Chlorocebus sabaeus SMG1 nonsense mediated mRNA decay associated PI3K related kinase (SMG1)

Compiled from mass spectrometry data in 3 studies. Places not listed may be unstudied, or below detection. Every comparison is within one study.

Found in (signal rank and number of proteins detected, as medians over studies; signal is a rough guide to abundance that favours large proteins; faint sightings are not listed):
  Vero E6 cells [no. 2000 of 4000 (1 study)]
  Vero E6 cells (Chlorocebus sabaeus with Severe acute respiratory syndrome coronavirus 2) [no. 2200 of 4300 (2 studies, 1900 to 2500)]
  COS-7 cells [no. 4300 of 7900 (1 study)]